Title: TGGT1_235340, Uncharacterized protein, Toxoplasma gondii

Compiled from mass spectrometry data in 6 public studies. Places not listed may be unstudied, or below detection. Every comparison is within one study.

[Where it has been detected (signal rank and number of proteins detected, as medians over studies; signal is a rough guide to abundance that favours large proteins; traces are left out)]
• tachyzoites  no. 720 of 4400 (3 studies, 510 to 730)
• cultured cells  no. 670 of 2600 (1 study)

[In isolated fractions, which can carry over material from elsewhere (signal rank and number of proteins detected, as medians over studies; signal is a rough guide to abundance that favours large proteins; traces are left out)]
• tachyzoites, cytoskeleton  no. 280 of 980 (1 study)

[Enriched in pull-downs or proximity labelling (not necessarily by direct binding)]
• TgTEP-TurboID vs wild type, 30 min biotin, in streptavidin pull-downs of biotinylated proteins from Toxoplasma gondii RH tachyzoites: 6.9x (n=3)